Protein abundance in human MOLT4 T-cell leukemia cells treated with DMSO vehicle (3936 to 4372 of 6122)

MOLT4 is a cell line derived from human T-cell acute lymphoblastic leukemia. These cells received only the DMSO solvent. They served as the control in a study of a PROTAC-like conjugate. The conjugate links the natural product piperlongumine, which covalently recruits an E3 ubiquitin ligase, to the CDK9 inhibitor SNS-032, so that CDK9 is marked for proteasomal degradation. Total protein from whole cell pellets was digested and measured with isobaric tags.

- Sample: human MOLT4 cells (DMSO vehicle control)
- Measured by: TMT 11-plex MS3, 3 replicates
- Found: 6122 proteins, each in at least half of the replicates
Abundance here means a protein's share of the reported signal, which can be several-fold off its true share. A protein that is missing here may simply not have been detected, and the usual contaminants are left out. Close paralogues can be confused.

{"Gene name": "STRN3", "Share (ppm)": 14}
{"Gene name": "RPP38", "Share (ppm)": 14}
{"Gene name": "BLOC1S1", "Share (ppm)": 14}
{"Gene name": "NTPCR", "Share (ppm)": 14}
{"Gene name": "SPAST", "Share (ppm)": 14}
{"Gene name": "TMUB1", "Share (ppm)": 14}
{"Gene name": "NIT1", "Share (ppm)": 14}
{"Gene name": "TUBB3", "Share (ppm)": 14}
{"Gene name": "MGST3", "Share (ppm)": 14}
{"Gene name": "BCAP29", "Share (ppm)": 14}
{"Gene name": "NUDT3", "Share (ppm)": 14}
{"Gene name": "ERCC5", "Share (ppm)": 14}
{"Gene name": "TNKS1BP1", "Share (ppm)": 14}
{"Gene name": "UBASH3A", "Share (ppm)": 14}
{"Gene name": "ZCCHC9", "Share (ppm)": 14}
{"Gene name": "MRPL33", "Share (ppm)": 14}
{"Gene name": "HIRA", "Share (ppm)": 14}
{"Gene name": "TTI2", "Share (ppm)": 14}
{"Gene name": "MAN1B1", "Share (ppm)": 14}
{"Gene name": "WASHC4", "Share (ppm)": 14}
{"Gene name": "NCOA2", "Share (ppm)": 14}
{"Gene name": "PEX5L", "Share (ppm)": 14}
{"Gene name": "C2orf76", "Share (ppm)": 14}
{"Gene name": "STX12", "Share (ppm)": 14}
{"Gene name": "SH3BP1", "Share (ppm)": 14}
{"Gene name": "SCARB2", "Share (ppm)": 14}
{"Gene name": "ECE1", "Share (ppm)": 14}
{"Gene name": "CD48", "Share (ppm)": 14}
{"Gene name": "ZNF574", "Share (ppm)": 14}
{"Gene name": "EPN1", "Share (ppm)": 14}
{"Gene name": "INTS5", "Share (ppm)": 14}
{"Gene name": "UBASH3B", "Share (ppm)": 14}
{"Gene name": "SAMD1", "Share (ppm)": 14}
{"Gene name": "LRRC1", "Share (ppm)": 13}
{"Gene name": "AACS", "Share (ppm)": 13}
{"Gene name": "DNAJC21", "Share (ppm)": 13}
{"Gene name": "LSM1", "Share (ppm)": 13}
{"Gene name": "SEC61B", "Share (ppm)": 13}
{"Gene name": "OXR1", "Share (ppm)": 13}
{"Gene name": "COMMD6", "Share (ppm)": 13}
{"Gene name": "SLC12A2", "Share (ppm)": 13}
{"Gene name": "NHLRC2", "Share (ppm)": 13}
{"Gene name": "NSMCE4A", "Share (ppm)": 13}
{"Gene name": "WIPF1", "Share (ppm)": 13}
{"Gene name": "PKMYT1", "Share (ppm)": 13}
{"Gene name": "TMEM201", "Share (ppm)": 13}
{"Gene name": "CHAC2", "Share (ppm)": 13}
{"Gene name": "HDAC3", "Share (ppm)": 13}
{"Gene name": "UBE2G2", "Share (ppm)": 13}
{"Gene name": "METTL2B", "Share (ppm)": 13}
{"Gene name": "ZFC3H1", "Share (ppm)": 13}
{"Gene name": "COG8", "Share (ppm)": 13}
{"Gene name": "POLE2", "Share (ppm)": 13}
{"Gene name": "UNK", "Share (ppm)": 13}
{"Gene name": "QTRT1", "Share (ppm)": 13}
{"Gene name": "DOHH", "Share (ppm)": 13}
{"Gene name": "JAK1", "Share (ppm)": 13}
{"Gene name": "SPINDOC", "Share (ppm)": 13}
{"Gene name": "SLC39A14", "Share (ppm)": 13}
{"Gene name": "TNFAIP3", "Share (ppm)": 13}
{"Gene name": "COPS7A", "Share (ppm)": 13}
{"Gene name": "MTMR1", "Share (ppm)": 13}
{"Gene name": "QPRT", "Share (ppm)": 13}
{"Gene name": "SLX9", "Share (ppm)": 13}
{"Gene name": "KDM1B", "Share (ppm)": 13}
{"Gene name": "TGOLN2", "Share (ppm)": 13}
{"Gene name": "CCM2", "Share (ppm)": 13}
{"Gene name": "PIK3CB", "Share (ppm)": 13}
{"Gene name": "EHBP1", "Share (ppm)": 13}
{"Gene name": "L3MBTL2", "Share (ppm)": 13}
{"Gene name": "COMMD2", "Share (ppm)": 13}
{"Gene name": "AVEN", "Share (ppm)": 13}
{"Gene name": "POGLUT1", "Share (ppm)": 13}
{"Gene name": "CAMKK2", "Share (ppm)": 13}
{"Gene name": "TBC1D10B", "Share (ppm)": 13}
{"Gene name": "CHMP1B", "Share (ppm)": 13}
{"Gene name": "IFIT1", "Share (ppm)": 13}
{"Gene name": "ATF1", "Share (ppm)": 13}
{"Gene name": "ZNF330", "Share (ppm)": 13}
{"Gene name": "SSU72", "Share (ppm)": 13}
{"Gene name": "GEMIN6", "Share (ppm)": 13}
{"Gene name": "ATG12", "Share (ppm)": 13}
{"Gene name": "TLK1", "Share (ppm)": 13}
{"Gene name": "SERF2", "Share (ppm)": 13}
{"Gene name": "RPTOR", "Share (ppm)": 13}
{"Gene name": "OPTN", "Share (ppm)": 13}
{"Gene name": "INTS6", "Share (ppm)": 13}
{"Gene name": "AAK1", "Share (ppm)": 13}
{"Gene name": "CLYBL", "Share (ppm)": 13}
{"Gene name": "C2orf49", "Share (ppm)": 13}
{"Gene name": "UBN1", "Share (ppm)": 13}
{"Gene name": "ZNF724", "Share (ppm)": 13}
{"Gene name": "RNF181", "Share (ppm)": 13}
{"Gene name": "BABAM1", "Share (ppm)": 13}
{"Gene name": "ATF7IP", "Share (ppm)": 13}
{"Gene name": "SRR", "Share (ppm)": 13}
{"Gene name": "HELZ", "Share (ppm)": 13}
{"Gene name": "HSD17B7", "Share (ppm)": 13}
{"Gene name": "C1orf52", "Share (ppm)": 13}
{"Gene name": "PASK", "Share (ppm)": 12}
{"Gene name": "ABI3", "Share (ppm)": 12}
{"Gene name": "AKT2", "Share (ppm)": 12}
{"Gene name": "BRMS1", "Share (ppm)": 12}
{"Gene name": "FAHD1", "Share (ppm)": 12}
{"Gene name": "RBMX2", "Share (ppm)": 12}
{"Gene name": "GTPBP10", "Share (ppm)": 12}
{"Gene name": "CEP85", "Share (ppm)": 12}
{"Gene name": "CARNMT1", "Share (ppm)": 12}
{"Gene name": "ERG28", "Share (ppm)": 12}
{"Gene name": "BORCS7", "Share (ppm)": 12}
{"Gene name": "BLTP3A", "Share (ppm)": 12}
{"Gene name": "SKP2", "Share (ppm)": 12}
{"Gene name": "VPS50", "Share (ppm)": 12}
{"Gene name": "USP19", "Share (ppm)": 12}
{"Gene name": "DDX60", "Share (ppm)": 12}
{"Gene name": "SZRD1", "Share (ppm)": 12}
{"Gene name": "IRF3", "Share (ppm)": 12}
{"Gene name": "FLOT1", "Share (ppm)": 12}
{"Gene name": "BLOC1S6", "Share (ppm)": 12}
{"Gene name": "CNNM3", "Share (ppm)": 12}
{"Gene name": "NT5C", "Share (ppm)": 12}
{"Gene name": "TWF1", "Share (ppm)": 12}
{"Gene name": "SSBP3", "Share (ppm)": 12}
{"Gene name": "TRIM21", "Share (ppm)": 12}
{"Gene name": "FOXRED1", "Share (ppm)": 12}
{"Gene name": "SLC12A7", "Share (ppm)": 12}
{"Gene name": "SPNS1", "Share (ppm)": 12}
{"Gene name": "ZNF654", "Share (ppm)": 12}
{"Gene name": "CYB5A", "Share (ppm)": 12}
{"Gene name": "TAF10", "Share (ppm)": 12}
{"Gene name": "TMEM97", "Share (ppm)": 12}
{"Gene name": "GOLPH3L", "Share (ppm)": 12}
{"Gene name": "WASHC3", "Share (ppm)": 12}
{"Gene name": "APOL3", "Share (ppm)": 12}
{"Gene name": "SHTN1", "Share (ppm)": 12}
{"Gene name": "CKS1B", "Share (ppm)": 12}
{"Gene name": "MCU", "Share (ppm)": 12}
{"Gene name": "HAUS7", "Share (ppm)": 12}
{"Gene name": "OVCA2", "Share (ppm)": 12}
{"Gene name": "RABGEF1", "Share (ppm)": 12}
{"Gene name": "THEM6", "Share (ppm)": 12}
{"Gene name": "TBPL1", "Share (ppm)": 12}
{"Gene name": "MITD1", "Share (ppm)": 12}
{"Gene name": "GPR89B/GPR89A", "Share (ppm)": 12}
{"Gene name": "INTS15", "Share (ppm)": 12}
{"Gene name": "CENPM", "Share (ppm)": 12}
{"Gene name": "CRYL1", "Share (ppm)": 12}
{"Gene name": "SHPK", "Share (ppm)": 12}
{"Gene name": "ERGIC2", "Share (ppm)": 12}
{"Gene name": "ATP6AP2", "Share (ppm)": 12}
{"Gene name": "TRPT1", "Share (ppm)": 12}
{"Gene name": "GIPC1", "Share (ppm)": 12}
{"Gene name": "UQCRQ", "Share (ppm)": 12}
{"Gene name": "CYBA", "Share (ppm)": 12}
{"Gene name": "CDC123", "Share (ppm)": 12}
{"Gene name": "DDAH1", "Share (ppm)": 12}
{"Gene name": "RABGAP1L", "Share (ppm)": 12}
{"Gene name": "RSRC1", "Share (ppm)": 12}
{"Gene name": "MRPS14", "Share (ppm)": 12}
{"Gene name": "FAM169A", "Share (ppm)": 12}
{"Gene name": "ZFP36L2", "Share (ppm)": 12}
{"Gene name": "CERS2", "Share (ppm)": 12}
{"Gene name": "INA", "Share (ppm)": 12}
{"Gene name": "BORCS5", "Share (ppm)": 12}
{"Gene name": "RAB39B", "Share (ppm)": 12}
{"Gene name": "SFT2D3", "Share (ppm)": 12}
{"Gene name": "GTF2H1", "Share (ppm)": 12}
{"Gene name": "MEX3D", "Share (ppm)": 12}
{"Gene name": "COG2", "Share (ppm)": 12}
{"Gene name": "NANP", "Share (ppm)": 12}
{"Gene name": "UQCR10", "Share (ppm)": 12}
{"Gene name": "KNSTRN", "Share (ppm)": 12}
{"Gene name": "CEP78", "Share (ppm)": 12}
{"Gene name": "WDR54", "Share (ppm)": 12}
{"Gene name": "ARMCX3", "Share (ppm)": 12}
{"Gene name": "INF2", "Share (ppm)": 12}
{"Gene name": "NOA1", "Share (ppm)": 12}
{"Gene name": "DENND2D", "Share (ppm)": 12}
{"Gene name": "ZNF700/ZNF891", "Share (ppm)": 12}
{"Gene name": "SSR3", "Share (ppm)": 12}
{"Gene name": "AFF4", "Share (ppm)": 12}
{"Gene name": "CAMSAP1", "Share (ppm)": 12}
{"Gene name": "ARFRP1", "Share (ppm)": 12}
{"Gene name": "UPRT", "Share (ppm)": 12}
{"Gene name": "NT5DC2", "Share (ppm)": 12}
{"Gene name": "ZNF787", "Share (ppm)": 12}
{"Gene name": "TSPAN7", "Share (ppm)": 12}
{"Gene name": "DGKZ", "Share (ppm)": 12}
{"Gene name": "MON2", "Share (ppm)": 11}
{"Gene name": "MORC2", "Share (ppm)": 11}
{"Gene name": "ESS2", "Share (ppm)": 11}
{"Gene name": "KHDC4", "Share (ppm)": 11}
{"Gene name": "GALT", "Share (ppm)": 11}
{"Gene name": "HLA-E", "Share (ppm)": 11}
{"Gene name": "RAB3D", "Share (ppm)": 11}
{"Gene name": "MRPS35", "Share (ppm)": 11}
{"Gene name": "MRC2", "Share (ppm)": 11}
{"Gene name": "ZC3H7B", "Share (ppm)": 11}
{"Gene name": "CTDP1", "Share (ppm)": 11}
{"Gene name": "MYD88", "Share (ppm)": 11}
{"Gene name": "CREBBP", "Share (ppm)": 11}
{"Gene name": "EIF4EBP2", "Share (ppm)": 11}
{"Gene name": "NFKBIB", "Share (ppm)": 11}
{"Gene name": "INTS4", "Share (ppm)": 11}
{"Gene name": "XPA", "Share (ppm)": 11}
{"Gene name": "FLI1", "Share (ppm)": 11}
{"Gene name": "SYNJ2", "Share (ppm)": 11}
{"Gene name": "FBXO5", "Share (ppm)": 11}
{"Gene name": "MED16", "Share (ppm)": 11}
{"Gene name": "URI1", "Share (ppm)": 11}
{"Gene name": "ELP5", "Share (ppm)": 11}
{"Gene name": "EHD2", "Share (ppm)": 11}
{"Gene name": "MAPK7", "Share (ppm)": 11}
{"Gene name": "MFN2", "Share (ppm)": 11}
{"Gene name": "ANAPC4", "Share (ppm)": 11}
{"Gene name": "DENND4C", "Share (ppm)": 11}
{"Gene name": "TRAPPC11", "Share (ppm)": 11}
{"Gene name": "PPP4R3B", "Share (ppm)": 11}
{"Gene name": "CERS6", "Share (ppm)": 11}
{"Gene name": "GPAA1", "Share (ppm)": 11}
{"Gene name": "POP7", "Share (ppm)": 11}
{"Gene name": "LRR1", "Share (ppm)": 11}
{"Gene name": "TIPIN", "Share (ppm)": 11}
{"Gene name": "SLC7A6OS", "Share (ppm)": 11}
{"Gene name": "DIP2A", "Share (ppm)": 11}
{"Gene name": "MAP3K20", "Share (ppm)": 11}
{"Gene name": "HOMER1", "Share (ppm)": 11}
{"Gene name": "TBC1D10A", "Share (ppm)": 11}
{"Gene name": "ANXA3", "Share (ppm)": 11}
{"Gene name": "HIP1R", "Share (ppm)": 11}
{"Gene name": "ARPP19", "Share (ppm)": 11}
{"Gene name": "ACAD8", "Share (ppm)": 11}
{"Gene name": "SLC44A2", "Share (ppm)": 11}
{"Gene name": "MAD1L1", "Share (ppm)": 11}
{"Gene name": "COMMD1", "Share (ppm)": 11}
{"Gene name": "HLA-B", "Share (ppm)": 11}
{"Gene name": "PFKFB4", "Share (ppm)": 11}
{"Gene name": "PTGR2", "Share (ppm)": 11}
{"Gene name": "SCD5", "Share (ppm)": 11}
{"Gene name": "NPM3", "Share (ppm)": 11}
{"Gene name": "CTNNA1", "Share (ppm)": 11}
{"Gene name": "MPC2", "Share (ppm)": 11}
{"Gene name": "ZNFX1", "Share (ppm)": 11}
{"Gene name": "POLR2M", "Share (ppm)": 11}
{"Gene name": "GTPBP6", "Share (ppm)": 11}
{"Gene name": "CHP1", "Share (ppm)": 11}
{"Gene name": "REEP4", "Share (ppm)": 11}
{"Gene name": "MPRIP", "Share (ppm)": 11}
{"Gene name": "PEX5", "Share (ppm)": 11}
{"Gene name": "SYVN1", "Share (ppm)": 11}
{"Gene name": "ATPAF2", "Share (ppm)": 11}
{"Gene name": "WRAP73", "Share (ppm)": 11}
{"Gene name": "DOCK11", "Share (ppm)": 11}
{"Gene name": "TIMM22", "Share (ppm)": 11}
{"Gene name": "MVK", "Share (ppm)": 11}
{"Gene name": "PNMA2", "Share (ppm)": 11}
{"Gene name": "TPMT", "Share (ppm)": 11}
{"Gene name": "MTMR6", "Share (ppm)": 11}
{"Gene name": "PXN", "Share (ppm)": 11}
{"Gene name": "RBBP9", "Share (ppm)": 11}
{"Gene name": "MED11", "Share (ppm)": 11}
{"Gene name": "ZBTB33", "Share (ppm)": 11}
{"Gene name": "ZNF706", "Share (ppm)": 11}
{"Gene name": "CTSA", "Share (ppm)": 11}
{"Gene name": "RANBP10", "Share (ppm)": 11}
{"Gene name": "NFRKB", "Share (ppm)": 11}
{"Gene name": "RGS14", "Share (ppm)": 11}
{"Gene name": "CBX4", "Share (ppm)": 11}
{"Gene name": "CFAP36", "Share (ppm)": 11}
{"Gene name": "BAD", "Share (ppm)": 11}
{"Gene name": "TIMM23/TIMM23B", "Share (ppm)": 11}
{"Gene name": "NR3C1", "Share (ppm)": 11}
{"Gene name": "TTC9C", "Share (ppm)": 11}
{"Gene name": "BEND3", "Share (ppm)": 11}
{"Gene name": "IFIT5", "Share (ppm)": 11}
{"Gene name": "JAK3", "Share (ppm)": 11}
{"Gene name": "EMC2", "Share (ppm)": 11}
{"Gene name": "TIMM10", "Share (ppm)": 11}
{"Gene name": "LIN7C", "Share (ppm)": 11}
{"Gene name": "PRCP", "Share (ppm)": 11}
{"Gene name": "KDM5A", "Share (ppm)": 11}
{"Gene name": "PELI2", "Share (ppm)": 11}
{"Gene name": "E2F4", "Share (ppm)": 11}
{"Gene name": "NEK1", "Share (ppm)": 11}
{"Gene name": "VPS11", "Share (ppm)": 11}
{"Gene name": "APOOL", "Share (ppm)": 11}
{"Gene name": "NSA2", "Share (ppm)": 11}
{"Gene name": "ZNF687", "Share (ppm)": 10}
{"Gene name": "LRCH3", "Share (ppm)": 10}
{"Gene name": "LYSMD2", "Share (ppm)": 10}
{"Gene name": "STRN4", "Share (ppm)": 10}
{"Gene name": "TTYH3", "Share (ppm)": 10}
{"Gene name": "GOLGA5", "Share (ppm)": 10}
{"Gene name": "EMC4", "Share (ppm)": 10}
{"Gene name": "USP3", "Share (ppm)": 10}
{"Gene name": "BANP", "Share (ppm)": 10}
{"Gene name": "AFTPH", "Share (ppm)": 10}
{"Gene name": "PEX1", "Share (ppm)": 10}
{"Gene name": "HJURP", "Share (ppm)": 10}
{"Gene name": "CRBN", "Share (ppm)": 10}
{"Gene name": "UBE2J1", "Share (ppm)": 10}
{"Gene name": "CD247", "Share (ppm)": 10}
{"Gene name": "NAA30", "Share (ppm)": 10}
{"Gene name": "P3H1", "Share (ppm)": 10}
{"Gene name": "BAP1", "Share (ppm)": 10}
{"Gene name": "BECN1", "Share (ppm)": 10}
{"Gene name": "F8A1", "Share (ppm)": 10}
{"Gene name": "HEATR5B", "Share (ppm)": 10}
{"Gene name": "TFDP1", "Share (ppm)": 10}
{"Gene name": "ETV6", "Share (ppm)": 10}
{"Gene name": "RAB43", "Share (ppm)": 10}
{"Gene name": "LMAN2L", "Share (ppm)": 10}
{"Gene name": "PLBD2", "Share (ppm)": 10}
{"Gene name": "QTRT2", "Share (ppm)": 10}
{"Gene name": "FAM133B/FAM133A", "Share (ppm)": 10}
{"Gene name": "ABT1", "Share (ppm)": 10}
{"Gene name": "RDH13", "Share (ppm)": 10}
{"Gene name": "UBAC2", "Share (ppm)": 10}
{"Gene name": "INTS10", "Share (ppm)": 10}
{"Gene name": "ZC3H8", "Share (ppm)": 10}
{"Gene name": "MTRR", "Share (ppm)": 10}
{"Gene name": "GNPAT", "Share (ppm)": 10}
{"Gene name": "KYAT1", "Share (ppm)": 10}
{"Gene name": "BLOC1S5", "Share (ppm)": 10}
{"Gene name": "SIRT2", "Share (ppm)": 10}
{"Gene name": "UXT", "Share (ppm)": 10}
{"Gene name": "NAGA", "Share (ppm)": 10}
{"Gene name": "YIF1B", "Share (ppm)": 10}
{"Gene name": "TCF25", "Share (ppm)": 10}
{"Gene name": "PALLD", "Share (ppm)": 10}
{"Gene name": "RPS19BP1", "Share (ppm)": 10}
{"Gene name": "ANO10", "Share (ppm)": 10}
{"Gene name": "NHEJ1", "Share (ppm)": 10}
{"Gene name": "PTPRCAP", "Share (ppm)": 10}
{"Gene name": "RSL24D1", "Share (ppm)": 10}
{"Gene name": "CDYL", "Share (ppm)": 10}
{"Gene name": "MRPL21", "Share (ppm)": 10}
{"Gene name": "ITM2B", "Share (ppm)": 10}
{"Gene name": "CABIN1", "Share (ppm)": 10}
{"Gene name": "DTNBP1", "Share (ppm)": 10}
{"Gene name": "NDRG1", "Share (ppm)": 9.9}
{"Gene name": "ANAPC10", "Share (ppm)": 9.9}
{"Gene name": "PDK3", "Share (ppm)": 9.9}
{"Gene name": "CDKN2C", "Share (ppm)": 9.9}
{"Gene name": "GTF2H3", "Share (ppm)": 9.9}
{"Gene name": "MARS2", "Share (ppm)": 9.9}
{"Gene name": "POLR3C", "Share (ppm)": 9.9}
{"Gene name": "SHOC2", "Share (ppm)": 9.9}
{"Gene name": "HACL1", "Share (ppm)": 9.9}
{"Gene name": "BUB1", "Share (ppm)": 9.9}
{"Gene name": "BCR", "Share (ppm)": 9.8}
{"Gene name": "SHC1", "Share (ppm)": 9.8}
{"Gene name": "IREB2", "Share (ppm)": 9.8}
{"Gene name": "SLU7", "Share (ppm)": 9.8}
{"Gene name": "FADD", "Share (ppm)": 9.8}
{"Gene name": "LIN9", "Share (ppm)": 9.8}
{"Gene name": "CD1A", "Share (ppm)": 9.8}
{"Gene name": "WARS2", "Share (ppm)": 9.8}
{"Gene name": "MOSPD2", "Share (ppm)": 9.8}
{"Gene name": "VPS72", "Share (ppm)": 9.8}
{"Gene name": "ARRB2", "Share (ppm)": 9.7}
{"Gene name": "CBR3", "Share (ppm)": 9.7}
{"Gene name": "TASOR2", "Share (ppm)": 9.7}
{"Gene name": "MTMR3", "Share (ppm)": 9.7}
{"Gene name": "PAXIP1", "Share (ppm)": 9.7}
{"Gene name": "FXN", "Share (ppm)": 9.7}
{"Gene name": "HMGXB4", "Share (ppm)": 9.7}
{"Gene name": "DERL1", "Share (ppm)": 9.7}
{"Gene name": "SLC30A5", "Share (ppm)": 9.7}
{"Gene name": "PDCL", "Share (ppm)": 9.7}
{"Gene name": "EIF2AK4", "Share (ppm)": 9.6}
{"Gene name": "UFSP2", "Share (ppm)": 9.6}
{"Gene name": "PAK4", "Share (ppm)": 9.6}
{"Gene name": "SFXN3", "Share (ppm)": 9.6}
{"Gene name": "FADS1", "Share (ppm)": 9.6}
{"Gene name": "CHMP3", "Share (ppm)": 9.6}
{"Gene name": "HIF1AN", "Share (ppm)": 9.6}
{"Gene name": "DCP1B", "Share (ppm)": 9.6}
{"Gene name": "NT5C3A", "Share (ppm)": 9.6}
{"Gene name": "TRAFD1", "Share (ppm)": 9.6}
{"Gene name": "ALDH4A1", "Share (ppm)": 9.6}
{"Gene name": "CWC25", "Share (ppm)": 9.6}
{"Gene name": "LAIR1", "Share (ppm)": 9.6}
{"Gene name": "RBMXL1", "Share (ppm)": 9.6}
{"Gene name": "POLR3F", "Share (ppm)": 9.6}
{"Gene name": "TYW1/TYW1B", "Share (ppm)": 9.5}
{"Gene name": "ABHD11", "Share (ppm)": 9.5}
{"Gene name": "CDCA7", "Share (ppm)": 9.5}
{"Gene name": "OSBPL3", "Share (ppm)": 9.5}
{"Gene name": "PRXL2B", "Share (ppm)": 9.5}
{"Gene name": "NFATC2", "Share (ppm)": 9.5}
{"Gene name": "KCTD1", "Share (ppm)": 9.5}
{"Gene name": "KIF14", "Share (ppm)": 9.5}
{"Gene name": "ATAD5", "Share (ppm)": 9.4}
{"Gene name": "NDUFAF3", "Share (ppm)": 9.4}
{"Gene name": "NCKIPSD", "Share (ppm)": 9.4}
{"Gene name": "GSTCD", "Share (ppm)": 9.4}
{"Gene name": "HIGD1A", "Share (ppm)": 9.4}
{"Gene name": "STX4", "Share (ppm)": 9.4}
{"Gene name": "TRAPPC13", "Share (ppm)": 9.4}
{"Gene name": "TRIM27", "Share (ppm)": 9.4}
{"Gene name": "KTI12", "Share (ppm)": 9.4}
{"Gene name": "BOLA1", "Share (ppm)": 9.4}
{"Gene name": "PKIA", "Share (ppm)": 9.4}
{"Gene name": "PDCD2", "Share (ppm)": 9.4}
{"Gene name": "ING1", "Share (ppm)": 9.3}
{"Gene name": "MINDY3", "Share (ppm)": 9.3}
{"Gene name": "DNAAF10", "Share (ppm)": 9.3}
{"Gene name": "EI24", "Share (ppm)": 9.2}
{"Gene name": "SPCS1", "Share (ppm)": 9.2}
{"Gene name": "RBCK1", "Share (ppm)": 9.2}
{"Gene name": "KLF13", "Share (ppm)": 9.2}
{"Gene name": "PIAS2", "Share (ppm)": 9.2}
{"Gene name": "EPC1", "Share (ppm)": 9.2}
{"Gene name": "TARBP2", "Share (ppm)": 9.2}
{"Gene name": "ZFPL1", "Share (ppm)": 9.2}
{"Gene name": "PMF1", "Share (ppm)": 9.2}
{"Gene name": "ITGA5", "Share (ppm)": 9.2}
{"Gene name": "SLC35B2", "Share (ppm)": 9.2}
{"Gene name": "BORCS6", "Share (ppm)": 9.2}
{"Gene name": "TPRG1L", "Share (ppm)": 9.2}
{"Gene name": "R3HDM1", "Share (ppm)": 9.1}
{"Gene name": "AKAP11", "Share (ppm)": 9.1}
{"Gene name": "ADNP2", "Share (ppm)": 9.1}
{"Gene name": "TRAPPC2L", "Share (ppm)": 9.1}
{"Gene name": "ZFTRAF1", "Share (ppm)": 9.1}
{"Gene name": "PYROXD1", "Share (ppm)": 9.1}
{"Gene name": "SNX17", "Share (ppm)": 9.1}
{"Gene name": "SLC4A7", "Share (ppm)": 9.1}
{"Gene name": "EXOG", "Share (ppm)": 9.1}
{"Gene name": "ENPP4", "Share (ppm)": 9.1}
{"Gene name": "FBXL12", "Share (ppm)": 9.1}
{"Gene name": "CCDC97", "Share (ppm)": 9}
{"Gene name": "ISCA2", "Share (ppm)": 9}
{"Gene name": "POLR3E", "Share (ppm)": 8.9}
{"Gene name": "IFT22", "Share (ppm)": 8.9}
{"Gene name": "TARBP1", "Share (ppm)": 8.9}